# Candida albicans RSM10 (Small ribosomal subunit protein uS10m)

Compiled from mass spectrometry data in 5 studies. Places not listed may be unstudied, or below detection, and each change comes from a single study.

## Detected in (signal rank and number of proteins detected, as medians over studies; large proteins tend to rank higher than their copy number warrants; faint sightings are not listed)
cultured cells: no. 830 of 3600 (3 studies, 820 to 1500)
bone marrow-derived macrophages (Mus musculus with Candida albicans): no. 4000 of 9300 (1 study)

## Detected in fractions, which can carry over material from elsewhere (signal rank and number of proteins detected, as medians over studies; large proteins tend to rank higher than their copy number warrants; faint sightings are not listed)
cultured cells, mitochondria: no. 440 of 2000 (1 study)